**AT-rich interactive domain-containing protein 5A (ARID5A) in Homo sapiens**

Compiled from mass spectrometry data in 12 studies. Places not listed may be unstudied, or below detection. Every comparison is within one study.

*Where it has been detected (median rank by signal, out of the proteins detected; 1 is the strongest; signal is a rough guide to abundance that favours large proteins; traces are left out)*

  MM.1S cells [rank 3900 of 7000 (3 studies, 3600 to 4200)]
  JJN-3 cells [rank 5400 of 8400 (1 study)]
  NCI-H929 cells [rank 6000 of 8500 (1 study)]

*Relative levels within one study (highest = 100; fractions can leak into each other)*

  SUP-B15 cells 100, LC4-1 cells 84, MHH-CALL-3 cells 81, MHH-CALL-4 cells 75, down to RPMI-8402 cells 17

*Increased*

  100 nM carfilzomib (4 h) vs DMSO [human OPM2 multiple myeloma cells]: 1.3× (n=3)
  3 nM carfilzomib (16 h) vs DMSO [human OPM2 multiple myeloma cells]: 1.8× (n=3)

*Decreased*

  EBV infection (2 days) vs uninfected [primary B cells isolated from human peripheral blood and cultured]: 1.4× (n=3)
  EBV infection (4 days) vs uninfected [primary B cells isolated from human peripheral blood and cultured]: 1.5× (n=3)
  E14 (1 µM, 18 h) vs DMSO [human MM.1S multiple myeloma cells]: 2.9× (n=4)

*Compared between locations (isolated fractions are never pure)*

  nucleus vs cytosol, resting cells [Homo sapiens CD4+ T cells]: 5.7× higher (n=3)

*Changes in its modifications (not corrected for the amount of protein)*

  S12 and/or S23 phosphorylation (Q03989): 30 min anti-IgM stimulation vs unstimulated, both with DMSO solvent [human BL-2 Burkitt lymphoma cells]: 2× higher (n=2)
  S23 phosphorylation (Q03989): 10% serum (10 min) vs untreated [human BT-474 cells]: 2× lower (n=4)
  S300 phosphorylation (Q03989): 10% serum (10 min) vs untreated [human cardiac myocytes (HCM) in culture]: 140× higher (n=4)
  S463 phosphorylation (Q03989): vvDD-IL2 vaccinia virus infection vs mock [human PANC-1 pancreatic carcinoma cells]: 2.3× lower (n=4)
  S463 phosphorylation (Q03989): DYRK1A(WT)-SFB overexpression vs parental [human RPE-1 retinal pigment epithelial cells]: 1.7× higher (n=4)
  S463 phosphorylation (Q03989): kinase-dead DYRK1A(K188R)-SFB vs wild-type DYRK1A-SFB overexpression [human RPE-1 retinal pigment epithelial cells]: 1.8× lower (n=4)